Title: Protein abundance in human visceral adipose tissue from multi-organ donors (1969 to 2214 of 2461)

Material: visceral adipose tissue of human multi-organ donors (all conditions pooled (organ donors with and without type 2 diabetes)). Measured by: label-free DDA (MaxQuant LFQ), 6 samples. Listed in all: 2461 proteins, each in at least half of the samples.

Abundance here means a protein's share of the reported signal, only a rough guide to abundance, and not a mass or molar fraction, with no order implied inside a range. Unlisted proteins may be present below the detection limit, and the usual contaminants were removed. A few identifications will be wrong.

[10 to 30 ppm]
- ADAM10 Disintegrin and metalloproteinase domain-containing protein 10
- AGFG1 Arf-GAP domain and FG repeat-containing protein 1
- AIDA Axin interactor, dorsalization-associated protein
- ALDH18A1 Delta-1-pyrroline-5-carboxylate synthase
- ALDH1L2 Mitochondrial 10-formyltetrahydrofolate dehydrogenase
- ALPL Alkaline phosphatase, tissue-nonspecific isozyme
- ANP32E Acidic leucine-rich nuclear phosphoprotein 32 family member E
- AP3M1 AP-3 complex subunit mu-1
- APOL1 Apolipoprotein L1
- AQP7 Aquaporin-7
- ARMC10 Armadillo repeat-containing protein 10
- ARMCX3 Armadillo repeat-containing X-linked protein 3
- ATAD1 Outer mitochondrial transmembrane helix translocase
- BCAT2 Branched-chain-amino-acid aminotransferase, mitochondrial
- BRD3 Bromodomain-containing protein 3
- BUB3 Mitotic checkpoint protein BUB3
- CBX1 Chromobox protein homolog 1
- CCDC22 Coiled-coil domain-containing protein 22
- CCDC93 Coiled-coil domain-containing protein 93
- CELA2A Chymotrypsin-like elastase family member 2A
- CLIP1 CAP-Gly domain-containing linker protein 1
- CRELD1 Protein disulfide isomerase CRELD1
- DHRS3 Short-chain dehydrogenase/reductase 3
- DHRS7B Dehydrogenase/reductase SDR family member 7B
- DLG1 Disks large homolog 1
- DPM3 Dolichol-phosphate mannosyltransferase subunit 3
- EEF1A2 Elongation factor 1-alpha 2
- EIF2AK2 Interferon-induced, double-stranded RNA-activated protein kinase
- EIF4A3 Eukaryotic initiation factor 4A-III
- EPS15L1 Epidermal growth factor receptor substrate 15-like 1
- EXOC6B Exocyst complex component 6B
- FAM98A Protein FAM98A
- FARP1 FERM, ARHGEF and pleckstrin domain-containing protein 1
- FCN3 Ficolin-3
- FUS RNA-binding protein FUS
- G3BP2 Ras GTPase-activating protein-binding protein 2
- GAA Lysosomal alpha-glucosidase
- GLB1 Beta-galactosidase
- GLRX Glutaredoxin-1
- GMPR2 GMP reductase 2
- HMGCL Hydroxymethylglutaryl-CoA lyase, mitochondrial
- HPD 4-hydroxyphenylpyruvate dioxygenase
- IRAG1 Inositol 1,4,5-triphosphate receptor associated 1
- JUP Junction plakoglobin
- KPNA6/KPNA1/KPNA5 Importin subunit alpha-7
- LIMCH1 LIM and calponin homology domains-containing protein 1
- LMAN2L VIP36-like protein
- LTBP4 Latent-transforming growth factor beta-binding protein 4
- LYPLAL1 Lysophospholipase-like protein 1
- MACROH2A2 Core histone macro-H2A.2
- MAN2B1 Lysosomal alpha-mannosidase
- MELTF Melanotransferrin
- MLYCD Malonyl-CoA decarboxylase, mitochondrial
- MMRN2 Multimerin-2
- MPI Mannose-6-phosphate isomerase
- MYH4 Myosin-4
- MYO6 Unconventional myosin-VI
- NDUFV2 NADH dehydrogenase [ubiquinone] flavoprotein 2, mitochondrial
- NMT2 Glycylpeptide N-tetradecanoyltransferase 2
- NPLOC4 Nuclear protein localization protein 4 homolog
- NUP155 Nuclear pore complex protein Nup155
- NUP93 Nuclear pore complex protein Nup93
- P4HA1 Prolyl 4-hydroxylase subunit alpha-1
- PACS1 Phosphofurin acidic cluster sorting protein 1
- PAPSS2 Bifunctional 3'-phosphoadenosine 5'-phosphosulfate synthase 2
- PCOLCE Procollagen C-endopeptidase enhancer 1
- PDLIM4 PDZ and LIM domain protein 4
- PFDN6 Prefoldin subunit 6
- PLAA Phospholipase A-2-activating protein
- PLIN2 Perilipin-2
- PMPCA Mitochondrial-processing peptidase subunit alpha
- PPP6R3 Serine/threonine-protein phosphatase 6 regulatory subunit 3
- PRKCD Protein kinase C delta type
- PRMT1 Protein arginine N-methyltransferase 1
- PTGS1 Prostaglandin G/H synthase 1
- PTPN12 Tyrosine-protein phosphatase non-receptor type 12
- PUF60 Poly(U)-binding-splicing factor PUF60
- RAB23 Ras-related protein Rab-23
- RANGAP1 Ran GTPase-activating protein 1
- RCC1 Regulator of chromosome condensation
- RHOG Rho-related GTP-binding protein RhoG
- RPL13A Large ribosomal subunit protein uL13
- RPL28 Large ribosomal subunit protein eL28
- SEH1L Nucleoporin SEH1
- SELENOM Selenoprotein M
- SGTA Small glutamine-rich tetratricopeptide repeat-containing protein alpha
- SH3GLB2 Endophilin-B2
- SKIC3 Superkiller complex protein 3
- SLC1A5 Neutral amino acid transporter B(0)
- SNCA Alpha-synuclein
- SRRT Serrate RNA effector molecule homolog
- SUMO1 Small ubiquitin-related modifier 1
- TBCB Tubulin-folding cofactor B
- TBCD Tubulin-specific chaperone D
- TIPRL TIP41-like protein
- TM9SF4 Transmembrane 9 superfamily member 4
- TMEM119 Transmembrane protein 119
- TNNT3 Troponin T, fast skeletal muscle
- TNPO2 Transportin-2
- TNPO3 Transportin-3
- TPPP3 Tubulin polymerization-promoting protein family member 3
- TUBG2/TUBG1 Tubulin gamma-2 chain
- UBAP2L Ubiquitin-associated protein 2-like
- UCHL5 Ubiquitin carboxyl-terminal hydrolase isozyme L5
- VASN Vasorin
- VBP1 Prefoldin subunit 3
- WASF2 Actin-binding protein WASF2
- WFS1 Wolframin
- XPO7 Exportin-7
- YKT6 Synaptobrevin homolog YKT6

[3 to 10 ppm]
- ABCD3 ATP-binding cassette sub-family D member 3
- ABHD11 sn-1-specific diacylglycerol lipase ABHD11
- ABLIM1 Actin-binding LIM protein 1
- ADAR Double-stranded RNA-specific adenosine deaminase
- AFDN Afadin
- ANTXR2 Anthrax toxin receptor 2
- ARHGAP25 Rho GTPase-activating protein 25
- ARHGEF6 Rho guanine nucleotide exchange factor 6
- ARL1 ADP-ribosylation factor-like protein 1
- ARPIN Arpin
- ATOX1 Copper transport protein ATOX1
- ATP13A1 Endoplasmic reticulum transmembrane helix translocase
- ATP6AP1 V-type proton ATPase subunit S1
- ATP6V1C1 V-type proton ATPase subunit C 1
- BAG2 BAG family molecular chaperone regulator 2
- BAG6 Large proline-rich protein BAG6
- BCKDHB 2-oxoisovalerate dehydrogenase subunit beta, mitochondrial
- BHMT Betaine--homocysteine S-methyltransferase 1
- CAPN5 Calpain-5
- CARM1 Histone-arginine methyltransferase CARM1
- CCDC50 Coiled-coil domain-containing protein 50
- CCS Copper chaperone for superoxide dismutase
- CDK4 Cyclin-dependent kinase 4
- CLCC1 Chloride channel CLIC-like protein 1
- COLEC12 Collectin-12
- COPS3 COP9 signalosome complex subunit 3
- CPN1 Carboxypeptidase N catalytic chain
- CPQ Carboxypeptidase Q
- CTBP1 C-terminal-binding protein 1
- CTPS1 CTP synthase 1
- CTSS Cathepsin S
- DENND10/DENND10P1 DENN domain-containing protein 10
- DFFA DNA fragmentation factor subunit alpha
- DMTN Dematin
- DNAJB4 DnaJ homolog subfamily B member 4
- DRG1 Developmentally-regulated GTP-binding protein 1
- DRG2 Developmentally-regulated GTP-binding protein 2
- DUSP23 Dual specificity protein phosphatase 23
- ECM1 Extracellular matrix protein 1
- EFHD1 EF-hand domain-containing protein D1
- EIF2A Eukaryotic translation initiation factor 2A
- ENDOD1 Endonuclease domain-containing 1 protein
- ENG Endoglin
- ERH Enhancer of rudimentary homolog
- EWSR1 RNA-binding protein EWS
- FAHD1 Oxaloacetate tautomerase FAHD1, mitochondrial
- FCGR3A Low affinity immunoglobulin gamma Fc region receptor III-A
- FDXR NADPH:adrenodoxin oxidoreductase, mitochondrial
- FKBP8 Peptidyl-prolyl cis-trans isomerase FKBP8
- FNTA Protein farnesyltransferase/geranylgeranyltransferase type-1 subunit alpha
- GBP2 Guanylate-binding protein 2
- GGCT Gamma-glutamylcyclotransferase
- GIMAP5 GTPase IMAP family member 5
- GLIPR2 Golgi-associated plant pathogenesis-related protein 1
- GUK1 Guanylate kinase
- HCFC1 Host cell factor 1
- HDAC2 Histone deacetylase 2
- HDHD5 Haloacid dehalogenase-like hydrolase domain-containing 5
- HEPACAM Hepatic and glial cell adhesion molecule
- HM13 Signal peptide peptidase
- IDE Insulin-degrading enzyme
- IFIT1 Antiviral innate immune response effector IFIT1
- ITGAM Integrin alpha-M
- LANCL2 LanC-like protein 2
- LTBP2 Latent-transforming growth factor beta-binding protein 2
- MAGT1 Dolichyl-diphosphooligosaccharide--protein glycosyltransferase subunit MAGT1
- MANF Mesencephalic astrocyte-derived neurotrophic factor
- MAP1S Microtubule-associated protein 1S
- MAT1A S-adenosylmethionine synthase isoform type-1
- MCTS1 Malignant T-cell-amplified sequence 1
- MMRN1 Multimerin-1
- MRC2 C-type mannose receptor 2
- MT1X/MT1G/MT2A/… Metallothionein-1X
- MX1 Interferon-induced GTP-binding protein Mx1
- MYBPC1 Myosin-binding protein C, slow-type
- MYO18A Unconventional myosin-XVIIIa
- NAXE NAD(P)H-hydrate epimerase
- NCEH1 Neutral cholesterol ester hydrolase 1
- NDUFB4 NADH dehydrogenase [ubiquinone] 1 beta subcomplex subunit 4
- NFS1 Cysteine desulfurase
- NPEPL1 Probable aminopeptidase NPEPL1
- NPR1 Atrial natriuretic peptide receptor 1
- OSBPL8 Oxysterol-binding protein-related protein 8
- PAFAH1B3 Platelet-activating factor acetylhydrolase IB subunit alpha1
- PCDH1 Protocadherin-1
- PDLIM2 PDZ and LIM domain protein 2
- PIGS GPI-anchor transamidase component PIGS
- PLA2G4A Cytosolic phospholipase A2
- PLXNA4/PLXNA2 Plexin-A4
- PNPLA6 Patatin-like phospholipase domain-containing protein 6
- PPFIBP1 Liprin-beta-1
- PPM1A Protein phosphatase 1A
- PPP1R14A Protein phosphatase 1 regulatory subunit 14A
- PPP2R5D/PPP2R5C Serine/threonine-protein phosphatase 2A 56 kDa regulatory subunit delta isoform
- PRKACB cAMP-dependent protein kinase catalytic subunit beta
- PRMT5 Protein arginine N-methyltransferase 5
- PSMF1 Proteasome inhibitor PI31 subunit
- RAB11FIP5 Rab11 family-interacting protein 5
- RAB32 Ras-related protein Rab-32
- RAB3GAP2 Rab3 GTPase-activating protein non-catalytic subunit
- RAD50 DNA repair protein RAD50
- RARRES2 Retinoic acid receptor responder protein 2
- RBM14 RNA-binding protein 14
- RBM4/RBM4B RNA-binding protein 4
- RDH14 Retinol dehydrogenase 14
- RHOB Rho-related GTP-binding protein RhoB
- RTCA RNA 3'-terminal phosphate cyclase
- SEC24B Protein transport protein Sec24B
- SEC24C Protein transport protein Sec24C
- SERPINA7 Thyroxine-binding globulin
- SGCG Gamma-sarcoglycan
- SH3BGRL2 SH3 domain-binding glutamic acid-rich-like protein 2
- SH3KBP1 SH3 domain-containing kinase-binding protein 1
- SLFN5 Schlafen family member 5
- SMU1 WD40 repeat-containing protein SMU1
- SNRNP70 U1 small nuclear ribonucleoprotein 70 kDa
- SP100 Nuclear autoantigen Sp-100
- SRPRA Signal recognition particle receptor subunit alpha
- SRSF11 Serine/arginine-rich splicing factor 11
- STK38L Serine/threonine-protein kinase 38-like
- STRN Striatin
- SUPT5H Transcription elongation factor SPT5
- SYNE3 Nesprin-3
- TACC2 Transforming acidic coiled-coil-containing protein 2
- TCEAL3/TCEAL5 Transcription elongation factor A protein-like 3
- THRAP3 Thyroid hormone receptor-associated protein 3
- TIMM50 Mitochondrial import inner membrane translocase subunit TIM50
- TK2 Thymidine kinase 2, mitochondrial
- TOLLIP Toll-interacting protein
- TSNAX Translin-associated protein X
- TTN Titin
- UBA3 NEDD8-activating enzyme E1 catalytic subunit
- UNC13B Protein unc-13 homolog B
- WDR77 Methylosome protein WDR77
- YBX3/YBX2 Y-box-binding protein 3
- ZNF207 BUB3-interacting and GLEBS motif-containing protein ZNF207